**Replicative senescence versus proliferation in human IMR90 fetal lung fibroblasts [1-171 of 342]**

Normal human fibroblasts divide only a limited number of times before entering replicative senescence, a permanent cell-cycle arrest driven largely by telomere shortening. It is accompanied by enlarged cells, altered protein turnover and a secretory phenotype. IMR90 fetal lung fibroblasts were serially passaged until late-passage cells (more than 60 cumulative population doublings) were mostly senescent, and these were compared with early-passage proliferating cells (fewer than 32 doublings). Equal cell numbers were lysed.

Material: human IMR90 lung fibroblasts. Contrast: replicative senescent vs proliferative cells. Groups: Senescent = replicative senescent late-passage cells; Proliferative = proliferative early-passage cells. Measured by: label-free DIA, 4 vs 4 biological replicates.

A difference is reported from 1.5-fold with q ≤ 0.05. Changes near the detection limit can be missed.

Of 8464 proteins compared, 179 were higher and 163 lower in “Senescent” than in “Proliferative”.

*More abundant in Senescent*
- RTN1 Reticulon-1: 15x
- AEBP1 Adipocyte enhancer-binding protein 1: 4.6x
- SFRP1 Secreted frizzled-related protein 1: 4.6x
- PTGS1 Prostaglandin G/H synthase 1: 4.5x
- QPRT Nicotinate-nucleotide pyrophosphorylase [carboxylating]: 3.2x
- LPIN3 Phosphatidate phosphatase LPIN3: 3.1x
- SNCA Alpha-synuclein: 3.1x
- COL11A1 Collagen alpha-1(XI) chain: 3x
- TMTC1 Protein O-mannosyl-transferase TMTC1: 2.9x
- F3 Tissue factor: 2.6x
- CELF2 CUGBP Elav-like family member 2: 2.6x
- GYG2 Glycogenin-2: 2.6x
- NCAM2 Neural cell adhesion molecule 2: 2.6x
- TNFRSF10C Tumor necrosis factor receptor superfamily member 10C: 2.5x
- CRYBG1 Beta/gamma crystallin domain-containing protein 1: 2.5x
- TNFAIP2 Tumor necrosis factor alpha-induced protein 2: 2.4x
- IL32 Interleukin-32: 2.3x
- BAIAP2L1 BAR/IMD domain-containing adapter protein 2-like 1: 2.3x
- COL18A1 Collagen alpha-1(XVIII) chain: 2.3x
- GPR155 Lysosomal cholesterol signaling protein: 2.3x
- PORCN Protein-serine O-palmitoleoyltransferase porcupine: 2.3x
- TMEM19 Transmembrane protein 19: 2.3x
- SUSD5 Sushi domain-containing protein 5: 2.3x
- ITPR3 Inositol 1,4,5-trisphosphate-gated calcium channel ITPR3: 2.2x
- CDH13 Cadherin-13: 2.2x
- FLVCR2 Choline/ethanolamine transporter FLVCR2: 2.2x
- TRIM22 E3 ubiquitin-protein ligase TRIM22: 2.2x
- BDH1 D-beta-hydroxybutyrate dehydrogenase, mitochondrial: 2.1x
- SEMA3C Semaphorin-3C: 2.1x
- FAM210B Protein FAM210B, mitochondrial: 2.1x
- CD82 CD82 antigen: 2.1x
- TMEM119 Transmembrane protein 119: 2.1x
- ATP5IF1 ATPase inhibitor, mitochondrial: 2.1x
- TMEM35A Novel acetylcholine receptor chaperone: 2.1x
- DOCK9 Dedicator of cytokinesis protein 9: 2.1x
- LAMA4 Laminin subunit alpha-4: 2.1x
- MME Neprilysin: 2x
- CALB2 Calretinin: 2x
- HLA-E HLA class I histocompatibility antigen, alpha chain E: 2x
- ERAP2 Endoplasmic reticulum aminopeptidase 2: 2x
- RNF139 E3 ubiquitin-protein ligase RNF139: 2x
- HSPG2 Basement membrane-specific heparan sulfate proteoglycan core protein: 1.9x
- MOCOS Molybdenum cofactor sulfurase: 1.9x
- FN1 Fibronectin: 1.9x
- COL7A1 Collagen alpha-1(VII) chain: 1.9x
- OPLAH 5-oxoprolinase: 1.9x
- HLA-B HLA class I histocompatibility antigen, B alpha chain: 1.9x
- TRPV4 Transient receptor potential cation channel subfamily V member 4: 1.9x
- SOD3 Extracellular superoxide dismutase [Cu-Zn]: 1.9x
- EPHX4 Epoxide hydrolase 4: 1.9x
- CPNE7 Copine-7: 1.9x
- PDCD4 Programmed cell death protein 4: 1.8x
- GALNT5 Polypeptide N-acetylgalactosaminyltransferase 5: 1.8x
- GAA Lysosomal alpha-glucosidase: 1.8x
- TLCD4 TLC domain-containing protein 4: 1.8x
- CD58 Lymphocyte function-associated antigen 3: 1.8x
- FAP Prolyl endopeptidase FAP: 1.8x
- ELOVL6 Very long chain fatty acid elongase 6: 1.8x
- PARP3 Protein mono-ADP-ribosyltransferase PARP3: 1.8x
- BBS2 BBSome complex member BBS2: 1.8x
- CPS1 Carbamoyl-phosphate synthase [ammonia], mitochondrial: 1.8x
- LARGE1 Xylosyl- and glucuronyltransferase LARGE1: 1.8x
- FBXL8 F-box/LRR-repeat protein 8: 1.8x
- GAS6 Growth arrest-specific protein 6: 1.8x
- GPRC5B G-protein coupled receptor family C group 5 member B: 1.8x
- CADM1 Cell adhesion molecule 1: 1.7x
- DYSF Dysferlin: 1.7x
- DCN Decorin: 1.7x
- DPAGT1 UDP-N-acetylglucosamine--dolichyl-phosphate N-acetylglucosaminephosphotransferase: 1.7x
- GDPGP1 GDP-D-glucose phosphorylase 1: 1.7x
- DGKQ Diacylglycerol kinase theta: 1.7x

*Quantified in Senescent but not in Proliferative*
- COQ2 4-hydroxybenzoate polyprenyltransferase, mitochondrial: 4/4 replicates
- POLG2 DNA polymerase subunit gamma-2: 4/4 replicates
- COL15A1 Collagen alpha-1(XV) chain: 4/4 replicates
- WNT16 Protein Wnt-16: 4/4 replicates
- GPR137B Integral membrane protein GPR137B: 4/4 replicates
- NMES1 Normal mucosa of esophagus-specific gene 1 protein: 4/4 replicates
- AQP11 Aquaporin-11: 4/4 replicates
- IDS Iduronate 2-sulfatase: 4/4 replicates
- PCDHGB2 Protocadherin gamma-B2: 4/4 replicates
- ATP6V1G2 V-type proton ATPase subunit G 2: 4/4 replicates
- ANKRD16 Ankyrin repeat domain-containing protein 16: 4/4 replicates
- PECR Peroxisomal trans-2-enoyl-CoA reductase: 4/4 replicates
- HIVEP1 Zinc finger protein 40: 4/4 replicates

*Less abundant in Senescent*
- PRXL2A Peroxiredoxin-like 2A: 7.3x
- DSG2 Desmoglein-2: 6.1x
- DES Desmin: 4.8x
- IRF6 Interferon regulatory factor 6: 4.8x
- SNCG Gamma-synuclein: 4.4x
- KRT19 Keratin, type I cytoskeletal 19: 3.8x
- CRYAB Alpha-crystallin B chain: 3.7x
- PNPLA4 Patatin-like phospholipase domain-containing protein 4: 3.4x
- ENDOD1 Endonuclease domain-containing 1 protein: 3.3x
- KRT7 Keratin, type II cytoskeletal 7: 3x
- ZNF185 Zinc finger protein 185: 2.9x
- PLIN2 Perilipin-2: 2.8x
- NQO1 NAD(P)H dehydrogenase [quinone] 1: 2.8x
- H3-3A Histone H3: 2.7x
- SMAD1 Mothers against decapentaplegic homolog 1: 2.7x
- DGKI Diacylglycerol kinase iota: 2.7x
- NAALADL2 Inactive N-acetylated-alpha-linked acidic dipeptidase-like protein 2: 2.6x
- AKR1B10 Aldo-keto reductase family 1 member B10: 2.6x
- STEAP1 STEAP1 protein: 2.6x
- DSP Desmoplakin: 2.6x
- KCTD1 Potassium channel tetramerization domain containing 1: 2.6x
- SLC38A5 Sodium-coupled neutral amino acid transporter 5: 2.5x
- NEFM Neurofilament medium polypeptide: 2.5x
- AOC1 Diamine oxidase [copper-containing]: 2.5x
- KCTD15 BTB/POZ domain-containing protein KCTD15: 2.5x
- PDLIM3 PDZ and LIM domain protein 3: 2.4x
- KLF10 Krueppel-like factor 10: 2.4x
- CCDC174 Coiled-coil domain-containing protein 174: 2.4x
- TMEM268 Transmembrane protein 268: 2.4x
- FABP4 Fatty acid-binding protein, adipocyte: 2.4x
- ZFHX4 Zinc finger homeobox protein 4: 2.3x
- ARF3 ADP-ribosylation factor 3: 2.3x
- KRT8 Keratin, type II cytoskeletal 8: 2.2x
- METAP1D Methionine aminopeptidase 1D, mitochondrial: 2.2x
- EGR1 Early growth response protein 1: 2.2x
- CDC6 Cell division control protein 6 homolog: 2.2x
- PRRX2 Paired mesoderm homeobox protein 2: 2.2x
- THBS2 Thrombospondin-2: 2.2x
- APCDD1L Protein APCDD1-like: 2.1x
- STIL SCL-interrupting locus protein: 2.1x
- PPP1R13L RelA-associated inhibitor: 2.1x
- STEAP2 Metalloreductase STEAP2: 2.1x
- ADGRG6 Adhesion G-protein coupled receptor G6: 2x
- FLI1 Friend leukemia integration 1 transcription factor: 2x
- CYBA Cytochrome b-245 light chain: 2x
- AMIGO2 Amphoterin-induced protein 2: 2x
- TSPYL5 Testis-specific Y-encoded-like protein 5: 1.9x
- OCIAD2 OCIA domain-containing protein 2: 1.9x
- PDE1C Dual specificity calcium/calmodulin-dependent 3',5'-cyclic nucleotide phosphodiesterase 1C: 1.9x
- H2AC21 Histone H2A type 2-B: 1.9x
- ARRDC3 Arrestin domain-containing protein 3: 1.9x
- CGAS Cyclic GMP-AMP synthase: 1.9x
- RCAN1 Calcipressin-1: 1.9x
- H1-4 Histone H1.4: 1.9x
- CENPP Centromere protein P: 1.9x
- CA13 Carbonic anhydrase 13: 1.9x
- HPDL 4-hydroxyphenylpyruvate dioxygenase-like protein: 1.8x
- SPIN4 Spindlin-4: 1.8x
- MYRF Myelin regulatory factor: 1.8x
- CEP128 Centrosomal protein of 128 kDa: 1.8x
- KRT18 Keratin, type I cytoskeletal 18: 1.8x
- QNG1 Queuosine 5'-phosphate N-glycosylase/hydrolase: 1.8x
- SMAD6 Mothers against decapentaplegic homolog 6: 1.8x
- CD274 Programmed cell death 1 ligand 1: 1.8x
- HMOX1 Heme oxygenase 1: 1.8x
- ADAT3 Probable inactive tRNA-specific adenosine deaminase-like protein 3: 1.8x
- CLDN4 Claudin-4: 1.8x
- NGRN Neugrin: 1.8x
- ETAA1 Ewing's tumor-associated antigen 1: 1.8x
- FOXRED2 FAD-dependent oxidoreductase domain-containing protein 2: 1.8x
- S1PR1 Sphingosine 1-phosphate receptor 1: 1.8x
- SLC7A11 Cystine/glutamate transporter: 1.8x

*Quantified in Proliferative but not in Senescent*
- RBP1 Retinol-binding protein 1: 4/4 replicates
- NDN Necdin: 4/4 replicates
- CLEC14A C-type lectin domain family 14 member A: 4/4 replicates
- SPAG6 Sperm associated antigen 6: 4/4 replicates
- SAMD11 Sterile alpha motif domain-containing protein 11: 4/4 replicates
- HEPH Hephaestin: 4/4 replicates
- ROR2 Tyrosine-protein kinase transmembrane receptor ROR2: 4/4 replicates
- ALDH1A3 Retinaldehyde dehydrogenase 3: 4/4 replicates
- EPDR1 Mammalian ependymin-related protein 1: 4/4 replicates
- DNAJC14 DnaJ homolog subfamily C member 14: 4/4 replicates
- EFEMP1 EGF-containing fibulin-like extracellular matrix protein 1: 4/4 replicates
- VANGL2 Vang-like protein 2: 4/4 replicates
- ARMCX5 Armadillo repeat-containing X-linked protein 5: 4/4 replicates
- NHS Actin remodeling regulator NHS: 4/4 replicates
- ZSCAN21 Zinc finger and SCAN domain-containing protein 21: 4/4 replicates

Several proteins linked to senescence and its secretory or interferon-like response are higher in the senescent cells, including the TRAIL decoy receptor TNFRSF10C (DcR1, a classic senescence marker), SFRP1, tissue factor, IL32, TRIM22 and HLA-B. Histones are lower overall and lysosomal proteins slightly higher, while the replication kinase CDC7 falls. Epithelial-type keratins (KRT7, KRT18, KRT19) and desmosomal proteins (DSG2, desmoplakin) are lower after prolonged culture, which may partly reflect drift of the population over many passages rather than senescence itself.